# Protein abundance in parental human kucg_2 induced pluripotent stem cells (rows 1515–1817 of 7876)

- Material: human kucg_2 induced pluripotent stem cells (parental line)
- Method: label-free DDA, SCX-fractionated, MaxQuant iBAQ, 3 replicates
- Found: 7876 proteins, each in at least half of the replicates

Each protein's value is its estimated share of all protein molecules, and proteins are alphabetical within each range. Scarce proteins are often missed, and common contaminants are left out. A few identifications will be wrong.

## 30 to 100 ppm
symbol	description
AAMP	Angio-associated migratory cell protein
ABCF2	ATP-binding cassette sub-family F member 2
ACIN1	Apoptotic chromatin condensation inducer 1
ACSL4	Long-chain-fatty-acid--CoA ligase 4
ADK	Adenosine kinase
AGPS	Alkyldihydroxyacetonephosphate synthase, peroxisomal
AK1	Adenylate kinase isoenzyme 1
ALDH3A2	Aldehyde dehydrogenase family 3 member A2
AP1G1	AP-1 complex subunit gamma-1
AP3S1	AP-3 complex subunit sigma-1
APMAP	Adipocyte plasma membrane-associated protein
APP	Amyloid-beta precursor protein
ARF6	ADP-ribosylation factor 6
ATAD1	Outer mitochondrial transmembrane helix translocase
B4DLN1	Mitochondrial dicarboxylate carrier
BDH2	Dehydrogenase/reductase SDR family member 6
CAB39	Calcium-binding protein 39
CCAR1	Cell division cycle and apoptosis regulator protein 1
CCNB1	G2/mitotic-specific cyclin-B1
CD2AP	CD2-associated protein
CD59	CD59 glycoprotein
CD81	CD81 antigen
CDC34	Ubiquitin-conjugating enzyme E2 R1
CDC73	Parafibromin
CDIPT	CDP-diacylglycerol--inositol 3-phosphatidyltransferase
CENPV	Centromere protein V
CETN2	Centrin-2
CFAP20	Cilia- and flagella-associated protein 20
CHCHD4	Mitochondrial intermembrane space import and assembly protein 40
CHERP	Calcium homeostasis endoplasmic reticulum protein
CKAP5	Cytoskeleton-associated protein 5
CLPX	ATP-dependent clpX-like chaperone, mitochondrial
CMBL	Carboxymethylenebutenolidase homolog
CNIH1	Protein cornichon homolog 1
CNOT9	CCR4-NOT transcription complex subunit 9
COA3	Cytochrome c oxidase assembly factor 3 homolog, mitochondrial
COA4	Cytochrome c oxidase assembly factor 4 homolog, mitochondrial
COA6	Cytochrome c oxidase assembly factor 6 homolog
CSNK1A1/CSNK1A1L	Casein kinase I isoform alpha
CSNK2A2	Casein kinase II subunit alpha'
CTDP1	RNA polymerase II subunit A C-terminal domain phosphatase
CUL1	Cullin-1
CUL4A	Cullin-4A
CWC15	Spliceosome-associated protein CWC15 homolog
CYFIP1	Cytoplasmic FMR1-interacting protein 1
CYP51A1	Lanosterol 14-alpha demethylase
CYRIB	CYFIP-related Rac1 interactor B
CZIB	CXXC motif containing zinc binding protein
DAP3	Small ribosomal subunit protein mS29
DBNL	Drebrin-like protein
DCAF7	DDB1- and CUL4-associated factor 7
DCUN1D1	DCN1-like protein 1
DDX23	Probable ATP-dependent RNA helicase DDX23
DDX27	Probable ATP-dependent RNA helicase DDX27
DFFA	DNA fragmentation factor subunit alpha
DHX36	ATP-dependent DNA/RNA helicase DHX36
DNAJA3	DnaJ homolog subfamily A member 3, mitochondrial
DNAJB1	DnaJ homolog subfamily B member 1
DNM1L	Dynamin-1-like protein
DNMT1	DNA (cytosine-5)-methyltransferase 1
DPF2	Zinc finger protein ubi-d4
DRAP1	Dr1-associated corepressor
DRG2	Developmentally-regulated GTP-binding protein 2
DYNC1I2	Cytoplasmic dynein 1 intermediate chain 2
DYNC1LI1	Cytoplasmic dynein 1 light intermediate chain 1
EAPP	E2F-associated phosphoprotein
ECI1	Enoyl-CoA delta isomerase 1, mitochondrial
ECI2	Enoyl-CoA delta isomerase 2
EIF4A2	Eukaryotic initiation factor 4A-II
EIF4EBP2	Eukaryotic translation initiation factor 4E-binding protein 2
ELMOD2	ELMO domain-containing protein 2
EMC2	ER membrane protein complex subunit 2
ENOPH1	Enolase-phosphatase E1
ERG28	Ergosterol biosynthetic protein 28 homolog
EXOSC1	Exosome complex component CSL4
EXOSC2	Exosome complex component RRP4
EXOSC7	Exosome complex component RRP42
EXOSC9	Exosome complex component RRP45
FABP7	Fatty acid-binding protein, brain
FLOT2	Flotillin-2
FSTL1	Follistatin-related protein 1
FTH1	Ferritin heavy chain
GABARAPL2	Gamma-aminobutyric acid receptor-associated protein-like 2
GALNT2	Polypeptide N-acetylgalactosaminyltransferase 2
GATD3	Glutamine amidotransferase-like class 1 domain-containing protein 3, mitochondrial
GFUS	GDP-L-fucose synthase
GLDC	Glycine dehydrogenase (decarboxylating), mitochondrial
GLS	Glutaminase kidney isoform, mitochondrial
GMPR2	GMP reductase 2
GNAI3	Guanine nucleotide-binding protein G(i) subunit alpha-3
GNB2	Guanine nucleotide-binding protein G(I)/G(S)/G(T) subunit beta-2
GNL2	Nucleolar GTP-binding protein 2
GOLM1	Golgi membrane protein 1
GOLPH3	Golgi phosphoprotein 3
GOLT1B	Vesicle transport protein GOT1B
GRHPR	Glyoxylate reductase/hydroxypyruvate reductase
GRPEL1	GrpE protein homolog 1, mitochondrial
GSKIP	GSK3B-interacting protein
GTPBP1	GTP-binding protein 1
H0YC42	Tumor protein D52
H1-3	Histone H1.3
HDGFL2	Hepatoma-derived growth factor-related protein 2
HEBP2	Heme-binding protein 2
HIBADH	3-hydroxyisobutyrate dehydrogenase, mitochondrial
HIBCH	3-hydroxyisobutyryl-CoA hydrolase, mitochondrial
HMOX2	Heme oxygenase 2
HUWE1	E3 ubiquitin-protein ligase HUWE1
IDE	Insulin-degrading enzyme
IK	Protein Red
IRF3	Interferon regulatory factor 3
KIAA0319L	Dyslexia-associated protein KIAA0319-like protein
KIF11	Kinesin-like protein KIF11
KIF2A	Kinesin-like protein KIF2A
KIF2C	Kinesin-like protein KIF2C
KIF5B	Kinesin-1 heavy chain
KLC1	Kinesin light chain 1
LAMP2	Lysosome-associated membrane glycoprotein 2
LAMTOR1	Ragulator complex protein LAMTOR1
LAMTOR2	Ragulator complex protein LAMTOR2
LBR	Delta(14)-sterol reductase LBR
LCMT1	Leucine carboxyl methyltransferase 1
LETM1	Mitochondrial proton/calcium exchanger protein
LIG3	DNA ligase 3
LMAN1	Protein ERGIC-53
LRRC40	Leucine-rich repeat-containing protein 40
LSM5	U6 snRNA-associated Sm-like protein LSm5
LUC7L	Putative RNA-binding protein Luc7-like 1
LYAR	Cell growth-regulating nucleolar protein
MAGT1	Dolichyl-diphosphooligosaccharide--protein glycosyltransferase subunit MAGT1
MBD3	Methyl-CpG-binding domain protein 3
MCMBP	Mini-chromosome maintenance complex-binding protein
MCRIP1	Mapk-regulated corepressor-interacting protein 1
MGME1	Mitochondrial genome maintenance exonuclease 1
MID1IP1	Mid1-interacting protein 1
MMGT1	ER membrane protein complex subunit 5
MOGS	Mannosyl-oligosaccharide glucosidase
MORF4L1	Mortality factor 4-like protein 1
MOV10	Helicase MOV-10
MRPL58	Large ribosomal subunit protein mL62
MRPS26	Small ribosomal subunit protein mS26
MRPS27	Small ribosomal subunit protein mS27
MT-CO1	Cytochrome c oxidase subunit 1
MTHFD1L	Monofunctional C1-tetrahydrofolate synthase, mitochondrial
MYCBP	c-Myc-binding protein
NAA38	N-alpha-acetyltransferase 38, NatC auxiliary subunit
NANS	N-acetylneuraminate-9-phosphate synthase
NCAPD2	Condensin complex subunit 1
NDUFA2	NADH dehydrogenase [ubiquinone] 1 alpha subcomplex subunit 2
NDUFA8	NADH dehydrogenase [ubiquinone] 1 alpha subcomplex subunit 8
NDUFB3	NADH dehydrogenase [ubiquinone] 1 beta subcomplex subunit 3
NDUFB4	NADH dehydrogenase [ubiquinone] 1 beta subcomplex subunit 4
NDUFS2	NADH dehydrogenase [ubiquinone] iron-sulfur protein 2, mitochondrial
NDUFV1	NADH dehydrogenase [ubiquinone] flavoprotein 1, mitochondrial
NEDD8	NEDD8 ubiquitin like modifier
NIF3L1	NIF3-like protein 1
NOL11	Nucleolar protein 11
NQO1	NAD(P)H dehydrogenase [quinone] 1
NRDC	Nardilysin
NSA2	Ribosome biogenesis protein NSA2 homolog
NUBP1	Cytosolic Fe-S cluster assembly factor NUBP1
NUCB1	Nucleobindin-1
NUCKS1	Nuclear ubiquitous casein and cyclin-dependent kinase substrate 1
NUDCD1	NudC domain-containing protein 1
NUFIP2	FMR1-interacting protein NUFIP2
NUMA1	Nuclear mitotic apparatus protein 1
NUP205	Nuclear pore complex protein Nup205
NUP98	Nuclear pore complex protein Nup98-Nup96
NXN	Nucleoredoxin
NXT1	NTF2-related export protein 1
OGDH	2-oxoglutarate dehydrogenase complex component E1
OPA1	Dynamin-like GTPase OPA1, mitochondrial
ORC4	Origin recognition complex subunit 4
PAPSS1	Bifunctional 3'-phosphoadenosine 5'-phosphosulfate synthase 1
PFKM	ATP-dependent 6-phosphofructokinase, muscle type
PGM2L1	Glucose 1,6-bisphosphate synthase
PGM3	Phosphoacetylglucosamine mutase
PGP	Glycerol-3-phosphate phosphatase
PHF6	PHD finger protein 6
PHPT1	14 kDa phosphohistidine phosphatase
PIN1	Peptidyl-prolyl cis-trans isomerase NIMA-interacting 1
PITPNB	Phosphatidylinositol transfer protein beta isoform
PLCB3	1-phosphatidylinositol 4,5-bisphosphate phosphodiesterase beta-3
PLPBP	Pyridoxal phosphate homeostasis protein
PMPCA	Mitochondrial-processing peptidase subunit alpha
PMPCB	Mitochondrial-processing peptidase subunit beta
PMVK	Phosphomevalonate kinase
POLE3	DNA polymerase epsilon subunit 3
POLR2D	DNA-directed RNA polymerase II subunit RPB4
POLR2G	DNA-directed RNA polymerase II subunit RPB7
POLR2H	DNA-directed RNA polymerases I, II, and III subunit RPABC3
POLR2L	DNA-directed RNA polymerases I, II, and III subunit RPABC5
POP7	Ribonuclease P protein subunit p20
PPAN	Suppressor of SWI4 1 homolog
PPIF	Peptidyl-prolyl cis-trans isomerase F, mitochondrial
PPM1B	Protein phosphatase 1B
PPME1	Protein phosphatase methylesterase 1
PPP1R12A	Protein phosphatase 1 regulatory subunit 12A
PPP1R2/PPP1R2B	Protein phosphatase inhibitor 2
PPP2CA	Serine/threonine-protein phosphatase 2A catalytic subunit alpha isoform
PPP2R5D	Serine/threonine-protein phosphatase 2A 56 kDa regulatory subunit delta isoform
PPP5C	Serine/threonine-protein phosphatase 5
PPP6C	Serine/threonine-protein phosphatase 6 catalytic subunit
PPP6R3	Serine/threonine-protein phosphatase 6 regulatory subunit 3
PQBP1	Polyglutamine-binding protein 1
PRPF31	U4/U6 small nuclear ribonucleoprotein Prp31
PRPSAP2	Phosphoribosyl pyrophosphate synthase-associated protein 2
PSMD9	26S proteasome non-ATPase regulatory subunit 9
PSME3IP1	PSME3-interacting protein
PSMG1	Proteasome assembly chaperone 1
PTP4A2	Protein tyrosine phosphatase type IVA 2
PTRHD1	Putative peptidyl-tRNA hydrolase PTRHD1
PUM1	Pumilio homolog 1
PUM3	Pumilio homolog 3
QPRT	Nicotinate-nucleotide pyrophosphorylase [carboxylating]
RAB1B	Ras-related protein Rab-1B
RAB3B	Ras-related protein Rab-3B
RAP2C	Ras-related protein Rap-2c
RBM12B	RNA-binding protein 12B
RBPJ	Recombining binding protein suppressor of hairless
RCL1	RNA 3'-terminal phosphate cyclase-like protein
RFC3	Replication factor C subunit 3
RPL22L1	Ribosomal protein eL22-like
RPP30	Ribonuclease P protein subunit p30
RRP1	Ribosomal RNA processing protein 1 homolog A
RRP12	RRP12-like protein
SACM1L	Phosphatidylinositol-3-phosphatase SAC1
SALL4	Sal-like protein 4
SAMM50	Sorting and assembly machinery component 50 homolog
SART3	Spliceosome associated factor 3, U4/U6 recycling protein
SCPEP1	Retinoid-inducible serine carboxypeptidase
SCRN1	Secernin-1
SDCBP	Syntenin-1
SDHC	Succinate dehydrogenase cytochrome b560 subunit, mitochondrial
SEC23B	Protein transport protein Sec23B
SEC31A	Protein transport protein Sec31A
SHPK	Sedoheptulokinase
SHQ1	Protein SHQ1 homolog
SKIC8	Superkiller complex protein 8
SLC35A4	SLC35A4 upstream open reading frame protein
SLC7A3	Cationic amino acid transporter 3
SMAD4	Mothers against decapentaplegic homolog 4
SMARCA4	SWI/SNF-related matrix-associated actin-dependent regulator of chromatin subfamily A member 4
SMC2	Structural maintenance of chromosomes protein 2
SMC4	Structural maintenance of chromosomes protein 4
SMN1	Survival motor neuron protein
SNAP23	Synaptosomal-associated protein 23
SNX5	Sorting nexin-5
SPG7	Mitochondrial inner membrane m-AAA protease component paraplegin
SPIN1	Spindlin-1
SRPK1	SRSF protein kinase 1
SRSF5	Serine/arginine-rich splicing factor 5
SSU72	RNA polymerase II subunit A C-terminal domain phosphatase SSU72
STAT1	Signal transducer and activator of transcription 1-alpha/beta
STOM	Stomatin
SUPT5H	Transcription elongation factor SPT5
TAF15	TATA-binding protein-associated factor 2N
TCOF1	Treacle protein
TEX10	Testis-expressed protein 10
TFG	Protein TFG
THUMPD1	THUMP domain-containing protein 1
TIA1	Cytotoxic granule associated RNA binding protein TIA1
TICAM2/TMED7	TIR domain-containing adapter molecule 2
TIMM9	Mitochondrial import inner membrane translocase subunit Tim9
TJP2	Tight junction protein 2
TMEM41B	Transmembrane protein 41B
TMT1A	Thiol S-methyltransferase TMT1A
TMX2	Thioredoxin-related transmembrane protein 2
TOP2B	DNA topoisomerase 2-beta
TSNAX	Translin-associated protein X
TSPAN6	Tetraspanin-6
TSTD1	Thiosulfate:glutathione sulfurtransferase
TUBA4A	Tubulin alpha-4A chain
TUBB3	Tubulin beta-3 chain
TWF2	Twinfilin-2
TXLNG	Gamma-taxilin
TXNL4A	Thioredoxin-like protein 4A
TYMS	Thymidylate synthase
UBE2E3	Ubiquitin-conjugating enzyme E2 E3
UBE2V2	Ubiquitin-conjugating enzyme E2 variant 2
UBLCP1	Ubiquitin-like domain-containing CTD phosphatase 1
UFD1	Ubiquitin recognition factor in ER-associated degradation protein 1
UROD	Uroporphyrinogen decarboxylase
USP10	Ubiquitin carboxyl-terminal hydrolase 10
USP9X	Ubiquitin carboxyl-terminal hydrolase 9X
UTP11	Probable U3 small nucleolar RNA-associated protein 11
UTP15	U3 small nucleolar RNA-associated protein 15 homolog
UTP3	Something about silencing protein 10
UTP4	U3 small nucleolar RNA-associated protein 4 homolog
VAMP3	Vesicle-associated membrane protein 3
VAT1L	Synaptic vesicle membrane protein VAT-1 homolog-like
VKORC1	Vitamin K epoxide reductase complex subunit 1
VKORC1L1	Vitamin K epoxide reductase complex subunit 1-like protein 1
WDFY1	WD repeat and FYVE domain-containing protein 1
WDHD1	WD repeat and HMG-box DNA-binding protein 1
WDR36	WD repeat-containing protein 36
WDR82	WD repeat-containing protein 82
XPO7	Exportin-7
YES1	Tyrosine-protein kinase Yes
YIPF5	Protein YIPF5
YKT6	Synaptobrevin homolog YKT6
YY1	Transcriptional repressor protein YY1
ZIC2	Zinc finger protein ZIC 2
ZNF706	Zinc finger protein 706